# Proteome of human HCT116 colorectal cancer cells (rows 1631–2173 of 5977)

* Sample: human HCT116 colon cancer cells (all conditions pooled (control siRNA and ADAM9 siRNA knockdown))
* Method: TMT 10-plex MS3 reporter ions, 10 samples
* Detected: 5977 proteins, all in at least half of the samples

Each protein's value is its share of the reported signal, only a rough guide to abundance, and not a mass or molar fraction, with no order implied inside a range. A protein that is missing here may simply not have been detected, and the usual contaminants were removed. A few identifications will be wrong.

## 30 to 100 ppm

* cDNA FLJ77570, highly similar to Homo sapiens pleckstrin homology domain containing, family C (with FERM domain) member 1 (PLEKHC1), mRNA (A8K6S3)
* AARSD1
* AATF
* ABCC1
* ABHD11
* ABHD14B
* ACBD3
* ACOX1
* ACP1
* ACTL6A
* ACYP1
* ADNP
* AFG2A
* AFG2B
* AGL
* AGO2
* AHCYL1
* AHNAK2
* AKAP8
* AKAP8L
* AMPD2
* AQR
* ARFGAP1
* ARHGAP1
* ARHGAP12
* ARHGEF16
* ARHGEF7
* ARID1A
* ARIH1
* ARK2N
* ARL2
* ARL6IP4
* ARMCX3
* ARMT1
* ARPC5
* ASF1A
* ASH2L
* ASS1
* ATAD1
* ATG3
* ATOX1
* ATP2B4
* ATP5MK
* ATP6V1B2
* ATP6V1H
* RNA-binding protein PNO1 (B2R823)
* BAG3
* BAG6
* BANF1
* BCAS2
* BCAT2
* BCL2L13
* BIN1
* BRF1
* BRIX1
* BROX
* C11orf98
* CARHSP1
* CASP7
* CBX5
* CD151
* CDC27
* CDC42BPB
* CDK12
* CDK2
* CDK9
* CFL2
* CHMP5
* CLASP1
* CLPTM1
* CLTB
* CLYBL
* CNOT9
* CNPY2
* COIL
* COMMD3-BMI1
* COMT
* COPS5
* CORO7/PAM16
* COX6B1
* COX7A2
* COX7A2L
* COX7C
* CPSF1
* CPSF7
* CPT2
* CRK
* CSK
* CSNK1D
* CSTF1
* CSTF2T
* CTR9
* CTSA
* CTSB
* CTU2
* CUL1
* CYC1
* CYP51A1
* DARS2
* DCP1A
* DCUN1D5
* DDAH2
* DDB2
* DDI2
* DDX41
* DDX56
* DGLUCY
* DHCR24
* DHCR7
* DHFR
* DHPS
* DHX29
* DIABLO
* DIDO1
* DLG1
* DNAAF5
* DNAJC11
* DNAJC13
* DNMT1
* DNPEP
* DPP9
* DSC2
* DYNLL2
* EDC3
* EHD2
* EIF2B1
* EIF2B3
* EIF2D
* EIF3K
* ELOA
* ELP3
* EMC1
* EMG1
* ENAH
* ENDOD1
* ENO2
* ENOPH1
* EPS15
* EPS8
* EPS8L2
* ERGIC1
* ERLIN1
* EXOC7
* EXOSC9
* FAM136A
* FAM50A
* FAM98A
* FBXO22
* FERMT1
* FKBP15
* FKBP1A
* FXR2
* GADD45GIP1
* GALK1
* GAR1
* GATAD2A
* GCSH
* GGA3
* GHITM
* GIGYF2
* GLS
* GMFB
* GMPPA
* GNAI2
* GNG12
* GNL1
* GNL2
* GNS
* GOLGA3
* GPS1
* GRSF1
* GTF2E2
* GTF3C4
* GTSF1
* GYG1
* GYS1
* HAT1
* HDAC1
* HDAC2
* HEBP1
* HEXIM1
* HIBCH
* HIP1R
* HK2
* HLTF
* HMGCL
* HMOX1
* HPF1
* HSD17B11
* HSDL2
* HSPA13
* HSPA14
* IDH2
* IDI1
* IGF2R
* ILK
* INTS1
* IST1
* ITGA5
* IVD
* KIF11
* KIF4A
* KLC3
* KPNA6
* KYAT3
* LAD1
* LAMP1
* LAMTOR1
* LARP4
* LARP7
* LEMD3
* LEO1
* LIG3
* LIMS1
* LIN7C
* LLGL2
* LLPH
* LRPAP1
* LRWD1
* LSG1
* LSM4
* LTV1
* LYPLAL1
* LZTFL1
* M6PR
* MACROH2A1
* MAGED2
* MAK16
* MAOB
* MAP2K3
* MAPK1
* MAPK14
* MAVS
* MBNL1
* MCTS1/MCTS2
* MESD
* METAP2
* METTL5
* MGME1
* MIA2
* MIX23
* MMS19
* MORF4L1
* MPDU1
* MPHOSPH10
* MPST
* MRPL19
* MRPL2
* MRPL22
* MRPL24
* MRPL27
* MRPL28
* MRPL4
* MRPL41
* MRPL47
* MRPL53
* MRPS15
* MRPS17
* MRPS18B
* MRPS2
* MRPS34
* MSH2
* MSI2
* MTA1
* MTHFS
* MTIF2
* MTPAP
* MYO1E
* NANS
* NAPRT
* NCBP3
* NCEH1
* NDRG3
* NDUFA8
* NDUFAF2
* NDUFAF4
* NDUFB10
* NDUFB11
* NDUFB5
* NDUFB6
* NDUFB7
* NDUFC2
* NDUFS6
* NDUFS8
* NELFCD
* NELFE
* NFKB2
* NFU1
* NGDN
* NIPSNAP1
* NIPSNAP2
* NKRF
* NLE1
* NMD3
* NOB1
* NOC4L
* NOL7
* NOP9
* NSUN5
* NT5C
* NT5DC1
* NUCB2
* NUDCD3
* NUP160
* NUP37
* NUP43
* NUP62
* OGT
* OSBPL3
* OXSM
* PACSIN2
* PAFAH1B3
* PARP4
* PBDC1
* PBK
* PCBD1
* PCYOX1
* PCYT1A
* PDCL3
* PDHX
* PDIA5
* PDS5B
* PDXDC1
* PELP1
* PFN2
* PGP
* PHPT1
* PIH1D1
* PIP4K2A
* PIP4K2B
* PITPNA
* PKN2
* PLCG2
* PLPBP
* PM20D2
* PMPCA
* PODXL
* POGZ
* POLR2E
* POLR2H
* POLRMT
* PPCS
* PPFIBP1
* PPIC
* PPIE
* PPIL4
* PPP1R2/PPP1R2B
* PPP1R7
* PPP1R8
* PPP1R9B
* PPP2R5E
* PPP4R2
* PRCC
* PREB
* PRKAG1
* PRKAR2A
* PRKCD
* PRKRA
* PRMT3
* PRP4K
* PRPSAP1
* PRRC1
* PSMD10
* PSME4
* PSMG1
* PSPH
* PTER
* PTGR1
* PTPN12
* PTPN6
* PUDP
* PUM3
* PUS1
* PXN
* Q86U75
* RAB25
* RAB3D
* RAB3GAP1
* RAB9A
* RABGGTB
* RAD21
* RAE1
* RALA
* RANBP3
* RAP2B
* RAVER1
* RB1
* RBM10
* RBM42
* RBM4B
* RCL1
* RCOR1
* RECQL
* RER1
* RETSAT
* RFC3
* RFC5
* RGS10
* RIDA
* RLIG1
* RMDN3
* RNF20
* RNPS1
* RPAP3
* RPF2
* RPL7L1
* RPP30
* RPP38
* RPRD1B
* RPS10/RPS10P5
* RPS6KA1
* RRM2
* RRP9
* RSF1
* RSU1
* RTKN
* S100A11
* S100A16
* SAAL1
* SAMHD1
* SAMM50
* SAP30BP
* SCAMP3
* SEC11A
* SEC13
* SEC23B
* SEC24D
* SEC61B
* SEC63
* SEH1L
* SEPTIN10
* SF3B4
* SF3B5
* SF3B6
* SH3BGRL
* SH3BGRL3
* SH3GLB2
* SHMT1
* SKIC8
* SLC16A1
* SLC25A12
* SLC25A22
* SLC25A24
* SLC25A4
* SMARCB1
* SMARCC1
* SMN1
* SMS
* SNAP23
* SNF8
* SNX12
* SPCS3
* SQOR
* SRA1
* SRC
* SREK1
* SRSF10
* SRSF3
* SRSF4
* SSR3
* SSR4
* STAM
* STAT3
* STK3
* STRN4
* STUB1
* SUGP1
* SULT1A1
* SUMF2
* SURF6
* SYAP1
* SYNE1
* SYT1
* TATDN1
* TBCB
* TBCD
* TBL1XR1
* TBL2
* TCF25
* TECR
* THOC2
* THUMPD1
* THUMPD3
* THYN1
* TIGAR
* TIMM13
* TIMM50
* TIPRL
* TJP2
* TMCO1
* TMED2
* TMED4
* TMED7
* TMED9
* TMEM109
* TMSB10
* TMX2
* TNPO3
* TPD52L1
* TPM3
* TRA2A
* TRAPPC3
* TRIP10
* TRIP13
* TRMT1
* UBA3
* UBAP2
* UBE2E1
* UBE2H
* UBE2V2
* UBE4A
* UBR5
* UBXN1
* UCHL3
* UFM1
* UPF2
* UQCR10
* USP19
* USP9X
* UTP11
* UTP15
* UTP20
* UTP25
* UTP4
* VCPIP1
* VPS25
* WDR44
* WDR74
* WDR77
* XAB2
* XPOT
* XRCC1
* YRDC
* YTHDF1
* YTHDF3
* ZC3HAV1
* ZC3HC1
* ZCCHC8
* ZFR
* ZMPSTE24
* ZNF326
* ZNF638
* ZW10